Title: dapF – Diaminopimelate epimerase in Bacillus subtilis

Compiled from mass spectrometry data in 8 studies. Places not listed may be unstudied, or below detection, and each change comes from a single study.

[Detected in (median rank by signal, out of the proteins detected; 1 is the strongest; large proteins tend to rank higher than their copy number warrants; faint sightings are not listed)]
- pellicle biofilm	rank 720 of 2500 (1 study)
- cultured cells	rank 890 of 1700 (6 studies, 570 to 1100)
- spores	rank 960 of 1800 (1 study)

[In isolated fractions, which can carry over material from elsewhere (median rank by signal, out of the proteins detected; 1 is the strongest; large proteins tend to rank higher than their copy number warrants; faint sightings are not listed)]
- cultured cells, soluble fraction	rank 410 of 1700 (1 study)

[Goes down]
- transition phase vs late exponential phase, ymcA deletion, in Bacillus subtilis 168 cells grown in LB: 1.6× (n=4)
- 32 h vs 8 h of biofilm growth, in pellicle biofilm of Bacillus subtilis NCIB 3610: 1.7× (n=3)